**guaAb (GMP synthase (glutamine-hydrolyzing) subunit B) in Haloferax volcanii [HVO_2625]**

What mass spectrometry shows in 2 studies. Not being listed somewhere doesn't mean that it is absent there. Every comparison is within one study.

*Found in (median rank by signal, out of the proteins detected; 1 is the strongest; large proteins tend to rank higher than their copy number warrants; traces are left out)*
cultured cells | #100 of 2200 (1 study)

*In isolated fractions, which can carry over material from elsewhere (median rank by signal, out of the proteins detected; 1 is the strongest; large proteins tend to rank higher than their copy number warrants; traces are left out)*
cultured cells, soluble fraction | #110 of 2200 (1 study)
cultured cells, membranes | #240 of 2200 (1 study)